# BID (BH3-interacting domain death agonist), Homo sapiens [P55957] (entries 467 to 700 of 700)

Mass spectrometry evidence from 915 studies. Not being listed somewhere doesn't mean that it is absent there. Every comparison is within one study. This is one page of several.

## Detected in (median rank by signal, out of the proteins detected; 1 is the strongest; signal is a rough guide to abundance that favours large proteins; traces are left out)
skin-derived mast cells  no. 2800 of 4100 (1 study)
esophagus  no. 2900 of 4600 (2 studies, 2400 to 3500)
pancreatic stroma  no. 3200 of 5300 (1 study)
bile duct  no. 2900 of 4600 (1 study)
KMS-34 cells  no. 3000 of 4700 (1 study)
RPMI-8226 cells  no. 3400 of 6200 (2 studies, 3100 to 3800)
iPSC-derived cardiomyocytes  no. 3500 of 6400 (4 studies, 3100 to 4100)
T-ALL cells  no. 3800 of 7500 (1 study)
SW1990 cells  no. 3700 of 7000 (1 study)
kidney tubular epithelial cells  no. 4200 of 9200 (1 study)
foreskin fibroblasts  no. 3300 of 5800 (2 studies, 1600 to 5100)
SW1463 cells  no. 4100 of 8600 (1 study)
LS1034 cells  no. 3900 of 7900 (1 study)
NCI-H929 cells  no. 4100 of 8500 (1 study)
iPSC-derived midbrain progenitor cells  no. 3700 of 6700 (1 study)
RH36 cells  no. 3000 of 4300 (1 study)
GSC456 glioblastoma stem cells  no. 3800 of 7000 (1 study)
BT-549 cells  no. 3800 of 7000 (3 studies, 950 to 4500)
nasal epithelium ALI culture  no. 3000 of 4300 (1 study)
SKOV3-IP1 cells  no. 3600 of 6300 (1 study)
nasal epithelium ALI culture (Homo sapiens with Severe acute respiratory syndrome coronavirus 2)  no. 3000 of 4300 (1 study)
high-grade glioma  no. 3100 of 4600 (1 study)
pericytes  no. 3700 of 6500 (1 study)
BT40 cells  no. 3100 of 4600 (1 study)
22Rv1 cells  no. 3300 of 5200 (1 study)
cultured adipocytes  no. 3600 of 6000 (1 study)
HAP1 cells  no. 4000 of 7300 (6 studies, 1600 to 5500)
fibroblasts (Homo sapiens with human cytomegalovirus)  no. 3800 of 6600 (1 study)
iPSC-derived cardiac cells  no. 3900 of 6800 (1 study)
H441 cells  no. 4100 of 7700 (2 studies, 3200 to 5000)
myocardium  no. 3600 of 6000 (1 study)
SW620 cells  no. 3900 of 6800 (3 studies, 3500 to 4300)
bladder cancer cell lines  no. 3300 of 4900 (1 study)
SNU-C5 cells (Homo sapiens with Escherichia coli)  no. 4500 of 9100 (1 study)
pleura  no. 3500 of 5500 (1 study)
KM12 cells  no. 3900 of 6700 (1 study)
LNCaP cells  no. 3800 of 6500 (4 studies, 3100 to 4300)
ES-2 cells  no. 3300 of 4800 (1 study)
JHOC-5 cells  no. 4000 of 6900 (2 studies, 2300 to 5800)
CD4+CCR6- T cells  no. 3500 of 5000 (1 study)
JJN-3 cells  no. 4500 of 8400 (1 study)
exocrine pancreas parenchyma  no. 3800 of 5900 (1 study)
NCI-H660 cells  no. 4800 of 9500 (1 study)
HFFF-TERT fibroblasts (Homo sapiens with human cytomegalovirus)  no. 3800 of 5800 (1 study)
pancreatic tumor  no. 4300 of 7600 (1 study)
exocrine pancreas  no. 3800 of 5800 (2 studies, 3100 to 4500)
Huh7 cells (Homo sapiens with SARS coronavirus)  no. 4000 of 6500 (1 study)
KM12SM cells  no. 4100 of 6700 (1 study)
HaCaT cells (Homo sapiens with Human alphaherpesvirus 1)  no. 3800 of 5800 (1 study)
embryonic stem cells  no. 4300 of 7200 (3 studies, 3300 to 4900)
transplanted colon organoids  no. 4100 of 6700 (1 study)
double-positive cells  no. 3800 of 5800 (1 study)
OCI-Ly1 cells  no. 4500 of 7900 (1 study)
SNU-C5 cells  no. 4500 of 8000 (1 study)
neural stem cells  no. 4700 of 8400 (2 studies)
fibroblasts  no. 4000 of 6200 (2 studies, 3000 to 5100)
KBM-7 cells  no. 4500 of 7500 (1 study)
A549-hACE2 cells  no. 4200 of 6700 (1 study)
pancreas  no. 4100 of 6400 (1 study)
mammary xenograft tumor (Homo sapiens with Mus musculus)  no. 4700 of 8100 (1 study)
K029A cells  no. 4100 of 6300 (1 study)
neurons  no. 4000 of 5800 (1 study)
ovarian clear cell carcinoma cells  no. 4100 of 6100 (1 study)
A549-hACE2 cells (Homo sapiens with Severe acute respiratory syndrome coronavirus 2)  no. 4300 of 6700 (1 study)
induced neurons  no. 4900 of 8000 (2 studies, 3400 to 6300)
MEL202 R625G-DEG cells  no. 4900 of 7900 (1 study)
placenta barrier model  no. 4700 of 7000 (1 study)
NCI-H1568 cells  no. 4900 of 7200 (1 study)
prefrontal cortex  no. 5400 of 8500 (1 study)
iPSC-derived retinal pigment epithelium  no. 5100 of 7600 (1 study)
293T cells (Homo sapiens with Severe acute respiratory syndrome coronavirus 2)  no. 5100 of 7600 (1 study)
1BR3-hTERT cells  no. 5100 of 7400 (1 study)
293T cells  no. 5100 of 7600 (1 study)
COR-L24 cells  no. 5500 of 8500 (1 study)
embryoid bodies  no. 6000 of 9500 (1 study)
D283 Med cells  no. 6400 of 9600 (1 study)

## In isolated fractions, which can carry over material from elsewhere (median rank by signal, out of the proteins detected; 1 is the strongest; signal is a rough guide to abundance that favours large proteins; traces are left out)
THP-1 macrophages, lipid droplets  no. 190 of 1600 (1 study)
red blood cells, membranes  no. 120 of 440 (1 study)
MDA-MB-231 cells, membranes  no. 480 of 4300 (1 study)
neutrophils, cytosol  no. 400 of 1500 (1 study)
SK-N-BE(2)-C cells, plasma membrane  no. 780 of 4900 (1 study)
SK-N-AS cells, plasma membrane  no. 770 of 4400 (1 study)
Jurkat cells, extracellular vesicles  no. 930 of 4600 (1 study)
MDA-MB-231 cells, nucleus  no. 1100 of 4600 (1 study)
HEK293 cells, mitochondria  no. 1100 of 4300 (2 studies, 470 to 1700)
neuroblastoma xenograft, plasma membrane  no. 1200 of 4500 (1 study)
MDA-MB-231 cells, cytosol  no. 1200 of 4200 (1 study)

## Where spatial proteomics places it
cytosol  U2OS cells, NCI-H727 cells, Flp-In 293 cells, HEK293 cells, SGBS adipocytes, SGBS preadipocytes, iNeurons, CFBE41o- cells

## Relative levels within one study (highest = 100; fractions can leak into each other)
haematopoietic and lymphoid cancer cell lines 100, pleura cancer cell lines 53, kidney cancer cell lines 51, large intestine cancer cell lines 50, down to biliary tract cancer cell lines 26
HCC38 cells 100, BT-20 cells 72, SUM149PT cells 66, HCC1143 cells 65, down to CAL-51 cells 40
HCC1937 cells 100, MDA-MB-468 cells 88, SUM185PE cells 61, HCC2157 cells 54, down to MDA-MB-453 cells 39
hepatocytes 100, liver sinusoidal endothelial cells 66, Kupffer cells 59, hepatic stellate cells 31
A-498 cells 100, Caki-2 cells 91, ACHN cells 53, Caki-1 cells 53, down to ECRF24 cells 23
SKM-1 cells 100, OCI-AML3 cells 96, OCI-AML5 cells 94, SD-1 cells 92, down to KG-1a cells 39
SU.86.86 cells 100, COR-L24 cells 13, TT cells 9, KYSE-270 cells 4
Jurkat cells 100, CAL-33 cells 65, SK-N-AS cells 43, HEK293T cells 28
PH5CH hepatocytes 100, SNU-182 cells 71, Hep3B cells 68, Huh7 cells 57, down to HLF cells 4
A431 cells 100, Jurkat cells 81, MCF7 cells 77, K562 cells 63, down to NCI-H1975 cells 10
MIA PaCa-2 cells 100, HPAC cells 94, SW1990 cells 63, AsPC-1 cells 35, down to Panc 10.05 cells 4
PH5CH cells 100, PH5CH-LTm cells 97, PH5CM-LTb1 cells 80, SNU-182 cells 72, down to HLF cells 4
NCI-H1437 cells culture medium 100, NCI-H1975 cells culture medium 32, NCI-H23 cells culture medium 12
CaOV3 cells 100, NIH:OVCAR-3 cells 66, JHOC-5 cells 35, A2780 cells 18, down to KURAMOCHI cells 8

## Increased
human A375 melanoma cells | gemcitabine (20 nM, 24 h) vs untreated | 1.6× (n=3)
primary B cells isolated from human peripheral blood and cultured | EBV infection (2 days) vs uninfected | 2.2× (n=3)
primary B cells isolated from human peripheral blood and cultured | EBV infection (4 days) vs uninfected | 4.6× (n=3)
primary B cells isolated from human peripheral blood and cultured | EBV infection (7 days) vs uninfected | 4.3× (n=3)
primary B cells isolated from human peripheral blood and cultured | EBV infection (14 days) vs uninfected | 3.5× (n=3)
primary B cells isolated from human peripheral blood and cultured | EBV infection (28 days) vs uninfected | 3.5× (n=3)
blood plasma fractions of elderly patients after depletion of abundant proteins | activated platelet-rich plasma vs platelet-poor plasma | 2.6× (n=32)
high-abundance-protein-depleted serum from adult humans | COVID-19 patients vs healthy controls | 1.4× (n=7)
surgically resected breast tissue from patients with triple-negative breast cancer | triple-negative breast tumor vs matched adjacent non-tumor tissue | 1.6× (n=9)
human Calu-3 cells | SARS-CoV-2 infection (24 h) vs mock | 1.6× (n=3)
brain microvessels isolated from post-mortem human cortex | development group (neonates and infants) vs children and adults | 3× (n=10)
primary chronic lymphocytic leukemia B cells from peripheral blood of patients, cultured ex vivo | 12 h after BCR stimulation vs before stimulation | 4× (n=6)
primary chronic lymphocytic leukemia B cells from peripheral blood of patients, cultured ex vivo | 24 h after BCR stimulation vs before stimulation | 2.3× (n=6)
primary chronic lymphocytic leukemia B cells from peripheral blood of patients, cultured ex vivo | 48 h after BCR stimulation vs before stimulation | 3.6× (n=6)
primary chronic lymphocytic leukemia B cells from peripheral blood of patients, cultured ex vivo | 96 h after BCR stimulation vs before stimulation | 4.6× (n=6)
colorectal adenocarcinoma tissue of colorectal cancer patients vs colonic mucosa of colorectal cancer patients | colorectal adenocarcinoma vs matched benign colonic mucosa | 2.3× (n=15)
microdissected parenchymal regions of pancreas from pancreatic ductal adenocarcinoma patients | neoplastic parenchyma vs histologically healthy acinar parenchyma | 2.7× (n=9)
laser-microdissected epithelial cells from human fallopian tube lesions and high-grade serous carcinoma | invasive carcinoma vs FOXJ1-negative epithelium | 2.3× (n=6)
human H1688 small cell lung cancer cells stably expressing ZsGreen | ADAM12S overexpression vs ZsGreen control | 1.5× (n=3)
human HaCaT keratinocyte cell pellets | IL-1β vs vehicle control | 1.5× (n=5)
human HaCaT keratinocytes | TNF-α (10 ng/ml) vs untreated | 1.6× (n=6)
human HCC827 lung adenocarcinoma cells | gefitinib-resistant HCC827/GR vs parental HCC827 | 6× (n=3)
hepatic progenitor cells (day 9 of differentiation) derived from human embryonic stem cells | HNF4A DNA-binding domain deletion vs wild type, at day 9 | 2.2× (n=4)
human hTERT RPE-1 retinal pigment epithelial cells | ionizing radiation-induced senescence vs proliferating cells | 1.8× (n=4)
human Huh7 hepatoma cells | MERS-CoV infection (24 h) vs mock | 1.6× (n=3)
intestinal biopsies (ileum or colon) from newly diagnosed, treatment-naive patients and healthy controls | Crohn's disease vs healthy control | 1.8× (n=67)
human induced pluripotent stem cells differentiated into keratinocytes in culture | day 17 of differentiation vs day 0 | 1.7× (n=5)
membrane proteins from human lung adenocarcinoma cell lines | CL1-5 cell line vs CL1-0 cell line | 1.6× (n=3)
human MDA-MB-231 breast cancer cells | palbociclib (7 days) vs DMSO, in serum-containing medium | 1.4× (n=2)
human MDA-MB-231 breast cancer cells | palbociclib (7 days) vs DMSO, serum-free medium for the last 24 h | 1.5× (n=3)
human OE33 oesophageal adenocarcinoma cells | radioresistant OE33R vs parental radiosensitive OE33P | 1.6× (n=4)
human OV231 ovarian cancer cells | wheldone (1 µM, 24 h) vs DMSO | 1.6× (n=3)
formalin-fixed paraffin-embedded pancreas tissue from people | acinar cell carcinoma vs normal | 1.8× (n=9)
formalin-fixed paraffin-embedded pancreas tissue from people | pancreatoblastoma vs normal | 2.9× (n=9)
formalin-fixed paraffin-embedded pancreas tissue from people | pancreatic ductal adenocarcinoma vs normal | 4.7× (n=9)
pancreatic cells differentiated in vitro from human embryonic stem cell line HUES8 | day 59 duct-like organoids vs day 13 pancreatic progenitors | 1.7× (n=3)
human PC-3 prostate cancer cells | long-term zinc treatment vs untreated | 1.7× (n=3)
human induced pluripotent stem cell-derived retinal pigment epithelium monolayers | 48 h after enzymatic dissociation vs undissociated monolayer | 1.3× (n=3)
human RPE1 cells arrested in G1 with palbociclib | palbociclib alone (enlarged) vs palbociclib plus Torin1 for 6 days | 1.5× (n=3)
human RPE1 cells arrested in G1 with palbociclib | enlarged cells vs contact-inhibited cells, both in palbociclib for 6 days | 1.5× (n=3)
in vitro differentiated human SGBS adipocytes | rosiglitazone vs DMSO (8 days) | 1.9× (n=3)
in vitro differentiated human SGBS adipocytes | 10 µM TBBPA vs DMSO (8 days) | 2.5× (n=4)
human SKBR3 cells | 10-fold excess cysteine vs complete medium (24 h) | 1.5× (n=3)
full-thickness skin biopsies from leg wounds of healthy older adults | 2 days after wounding vs 1 day after wounding | 1.8× (n=14)
human thymus tissue | type B3 thymoma vs type A thymoma | 4.1× (n=5)
culture supernatant of human U937 cells | IDN-6556 added to TNF plus Smac mimetic (7 h) | 2.9× (n=4)
tissue-engineered human veins | reconditioning with whole blood vs decellularized | 2.6× (n=15)

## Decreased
human 22Rv1 prostate cancer cells vs human RWPE-1 benign prostate epithelial cells | 22Rv1 prostate cancer cells vs benign RWPE-1 cells, both in MEM | 2.4× (n=3)
human A1847 ovarian cancer cells | thalidomide-degrader-resistant vs parental | 2.2× (n=4)
human A375 melanoma cells | CR-1-31-B (10 nM, 36 h) vs DMSO | 1.6× (n=4)
human ASC/TERT1 adipose-derived mesenchymal stem cells carrying a control shRNA vector | osteogenic induction for 14 days vs growth medium (day 0), control shRNA cells | 1.7× (n=3)
human BxPC-3 pancreatic ductal adenocarcinoma cells | RS-35d (20 µM, 24 h) vs DMSO vehicle | 3× (n=3)
primary human coronary artery endothelial cells cultured for 7 days | 1% O2 vs 20% O2 for 7 days | 1.5× (n=5)
embryoid bodies differentiated from human hi12 iPSCs vs human hi12 induced pluripotent stem cells | embryoid bodies vs iPSCs | 1.8× (n=3)
human HCT116 colorectal cancer cells | CSC-enriched spheroids in serum-free 3D culture vs adherent parental cells in serum-containing medium | 1.8× (n=3)
human Flp-In T-REx HEK293 cells inducibly expressing V5-FLAG-tagged GCase or empty vector | E326K GCase overexpression vs empty vector | 1.6× (n=2)
human Flp-In T-REx HEK293 cells inducibly expressing V5-FLAG-tagged GCase or empty vector | L444P GCase overexpression vs empty vector | 1.6× (n=2)
human HEK293 cells | MRPS27 knockout vs wild type | quantified only in wild-type (n=4)
human HEK293T cells | MG132 vs DMSO in complete medium | 1.7× (n=4)
human HEK293T cells | MG132 vs DMSO in cysteine-free medium | 1.9× (n=4)
human Hep3B hepatoma cells with endogenous PNPLA3 (HiBiT-tagged) | PNPLA3-I148M vs wild-type PNPLA3 | 1.4× (n=8)
human HT-29 colorectal adenocarcinoma cells | 25 µM mitragynine (24 h) vs DMSO vehicle | 1.6× (n=5)
human HT-29 colorectal adenocarcinoma cells | 50 µM mitragynine (24 h) vs DMSO vehicle | 1.8× (n=5)
secretome (conditioned medium) of human Huh-7 cells | 5 uM alpha-amanitin (24 h) vs DMSO control | 1.5× (n=2)
induced hepatocytes differentiated from human iPSCs in culture vs human induced pluripotent stem cells | induced hepatocytes vs iPSCs, both control | 2.1× (n=5)
H9 human embryonic stem cells differentiating into induced neurons by NGN2 induction | day 1 vs day 0 of neuronal differentiation | 1.4× (n=2)
H9 human embryonic stem cells differentiating into induced neurons by NGN2 induction | day 2 vs day 0 of neuronal differentiation | 2.3× (n=2)
H9 human embryonic stem cells differentiating into induced neurons by NGN2 induction | day 4 vs day 0 of neuronal differentiation | 3.3× (n=2)
H9 human embryonic stem cells differentiating into induced neurons by NGN2 induction | day 6 vs day 0 of neuronal differentiation | 3× (n=2); this study has 3 more such comparisons
human iPSC-derived NGN2-induced glial-free excitatory neurons (igNeurons) differentiated from iPSCs | 9 days of differentiation vs undifferentiated iPSCs | 2.8× (n=3)
human iPSC-derived NGN2-induced glial-free excitatory neurons (igNeurons) differentiated from iPSCs | day 15 vs day 9 of differentiation | 1.6× (n=3)
human iPSC-derived NGN2-induced glial-free excitatory neurons (igNeurons) differentiated from iPSCs | day 40 neurons vs undifferentiated iPSCs | 5.1× (n=3)
human iPSC-derived cells carrying doxycycline-inducible NGN2, cultured feeder-free | day 7 of neuronal induction vs undifferentiated iPSCs | 2.9× (n=3)
human iPSC-derived cells carrying doxycycline-inducible NGN2, cultured feeder-free | day 14 of neuronal induction vs undifferentiated iPSCs | 2.1× (n=3)
human induced pluripotent stem cells differentiated into keratinocytes in culture | passage 0 vs day 17 of differentiation | 2.6× (n=5)
human KOLF2.1J iPSCs differentiated into neurons in culture | day 14 of neuronal differentiation vs undifferentiated iPSCs | 1.6× (n=5)
human KOLF2.1J iPSCs differentiated into neurons in culture | day 21 of neuronal differentiation vs undifferentiated iPSCs | 2.4× (n=5)
human KOLF2.1J iPSCs differentiated into neurons in culture | day 28 of neuronal differentiation vs undifferentiated iPSCs | 2.7× (n=5)
human iPSC-derived (KOLF2.1J) neurons differentiated for 21 days | HSV-1 (MOI 1, 5 days) vs mock infection | 2× (n=3)
human Ff-I01 iPSCs differentiated into hepatocyte-like cells in 2D culture | day 4 of differentiation vs day 0 iPSCs | 2.6× (n=2)
human Ff-I01 iPSCs differentiated into hepatocyte-like cells in 2D culture | day 7 of differentiation vs day 0 iPSCs | 3.6× (n=3)
human Ff-I01 iPSCs differentiated into hepatocyte-like cells in 2D culture | day 9 of differentiation vs day 0 iPSCs | 3.4× (n=3)
human Ff-I01 iPSCs differentiated into hepatocyte-like cells in 2D culture | day 11 of differentiation vs day 0 iPSCs | 3.1× (n=3); this study has 2 more such comparisons
human Jurkat T cells | activation for 18 h vs unstimulated | 1.7× (n=3)
human LNCaP prostate cancer cells vs human RWPE-1 benign prostate epithelial cells | LNCaP prostate cancer cells vs benign RWPE-1 cells, both in MEM | 2.1× (n=3)
human LNCaP cells grown in charcoal-stripped serum medium | 10 nM R1881 vs ethanol vehicle | 2.2× (n=3)
formalin-fixed paraffin-embedded non-small cell lung cancer tissue | lung adenocarcinoma vs squamous cell carcinoma | 1.6× (n=14)
IL-2 expanded human MAIT cells isolated from blood and cultured | stimulation (anti-CD3/CD28, IL-12, IL-18, 18 h) vs IL-2 only | 2.4× (n=4)
human MM.1S multiple myeloma cells | E14 (1 µM, 18 h) vs DMSO | 1.6× (n=4)
human MO3.13 oligodendroglial cell line | PMA vs untreated | 1.5× (n=3)
human MOLM-14 acute myeloid leukemia cells | 100 nM crenolanib vs DMSO control | 1.4× (n=3)
human NCI-H510 small cell lung cancer cells with doxycycline-inducible ONECUT2 | ONECUT2 induction with doxycycline vs uninduced | 1.6× (n=4)
human PaTu-8902 pancreatic cancer cells | 500 nM brequinar (7 days) vs DMSO | 1.3× (n=3)
human ReNcell neural stem cells differentiated into neurons | day 8 vs day 0 of neuronal induction, 2D culture | 1.5× (n=2)
human ReNcell neural stem cells differentiated into neurons | day 8 vs day 0 of neuronal induction, 3D culture | 1.4× (n=2)
human ReNcell neural stem cells differentiated into neurons | day 18 vs day 0 of neuronal induction, 3D culture | 1.7× (n=2)
human SH-SY5Y neuroblastoma cells | retinoic acid (7 days) vs vehicle | 2.3× (n=3)
human SH-SY5Y neuroblastoma cells | differentiated vs undifferentiated, wild type | 2.5× (n=3)
human SH-SY5Y neuroblastoma cells infected with Trypanosoma cruzi | ST8Sia2 siRNA silencing vs transfection reagent alone, both infected with T. cruzi | quantified only in control (n=3)
human SH-SY5Y neuroblastoma cells | retinoic acid in 10% FBS for 6 days vs undifferentiated | 2.1× (n=3)
human SH-SY5Y neuroblastoma cells | retinoic acid then retinoic acid plus TPA in 10% FBS for 6 days vs undifferentiated | 1.8× (n=3)
human SH-SY5Y neuroblastoma cells | retinoic acid in 3% FBS for 6 days vs undifferentiated | 2× (n=3)
human SH-SY5Y neuroblastoma cells | retinoic acid then retinoic acid plus TPA in 3% FBS for 6 days vs undifferentiated | 1.5× (n=3)
human SU-DHL-6 diffuse large B cell lymphoma cells | DOT1L inhibitor plus EZH2 inhibitor vs DMSO | 1.6× (n=4)
human SUM159 breast cancer cells | MZ1-resistant vs parental | 1.9× (n=4)
culture supernatant of human THP-1 cells | TNF plus cycloheximide (24 h) vs before treatment | 2.5× (n=4)
PMA-differentiated human THP-1 macrophages | MVA infection (12 h) vs mock-infected (12 h) | 1.4× (n=2)
PMA-differentiated human THP-1 macrophages | MVA infection with cytosine arabinoside (12 h) vs mock-infected (12 h) | 1.4× (n=2)
PMA-differentiated human THP-1 macrophages vs human THP-1 cells | PMA-differentiated M0 macrophages vs undifferentiated THP-1 monocytes | 1.9× (n=3)
urine of adult people | CKD stage 3 vs healthy controls | 4.5× (n=6)
urine of people in living kidney transplantation | recipients 4 weeks after transplantation vs donors before transplantation | 1.5× (n=23)

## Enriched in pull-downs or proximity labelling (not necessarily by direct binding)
His-PARP10 pull-downs from human HCT116 cell lysate | PARP10 pull-down vs control pull-down | quantified only in PARP10 (n=4)
streptavidin pull-downs from human HCT116 cells expressing TurboID-MCL1 vs streptavidin pull-downs from human HCT116 cells expressing TurboID-GFP | TurboID-MCL1 pull-down vs TurboID-GFP alone | quantified only in MCL1 bait (n=3)
anti-FLAG pull-downs from mitochondria of human HEK293T cells | TOMM22-FLAG pull-down vs empty vector pull-down, both after tBu-PhoX crosslinking | quantified only in TOMM22-FLAG crosslinked (n=5)
streptavidin pull-downs from human cells with doxycycline-induced NRAS Q61R expression after 14 days of senescence induction | 673A-MA probe pull-down vs DMSO no-probe control | quantified only in 673A-MA probe (n=4)
anti-GFP pull-downs from human U2OS cells | GFP-VPS4a pull-down vs GFP control pull-down | quantified only in VPS4a bait (n=3)

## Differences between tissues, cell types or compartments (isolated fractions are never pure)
Homo sapiens CD4+ T cells | nucleus vs cytosol, resting cells | 3.8× lower (n=3)
Homo sapiens CD4+ T cells | membrane/organelle fraction vs cytosol, resting cells | 2.9× lower (n=3)
Homo sapiens | HCT116 vs HCT15 cells, both with BSA vehicle | 2× lower (n=6)
Homo sapiens HEK293F cells | nuclear fraction vs cytoplasmic fraction | quantified only in cytoplasm input (n=4)
Homo sapiens | hepatic stellate cells vs hepatocytes | 3.1× lower (n=3)
Homo sapiens | HepG2 cells vs PH5CH hepatocytes | 5.5× lower (n=3)
Homo sapiens | Huh-7 Lunet hepatoma cells vs HEK293 cells | 3.9× higher (n=4)
Homo sapiens | hiPS cells vs HEK293 cells, both carrying inducible KRAB-dCas9 | 1.9× higher (n=3)
Homo sapiens | KURAMOCHI vs NIHOVCAR3 cells | 7.6× lower (n=6)
Homo sapiens | KURAMOCHI vs CAOV3 cells | 11× lower (n=6)
Homo sapiens | low-density vs normal-density neutrophils, both after surgery | 2.8× lower (n=4)
Homo sapiens | MCF-7 vs HEK293 cells | 2.4× higher (n=3)
Homo sapiens | monocytes vs CD8+ T cells | 12× higher (n=4)
Homo sapiens | PC3 vs 22RV1 cells, both vehicle controls in full medium | 3.6× higher (n=2)
Homo sapiens | skull vs pelvis | 1.6× lower (n=15)
Homo sapiens | skull vs vertebra | 1.6× lower (n=15)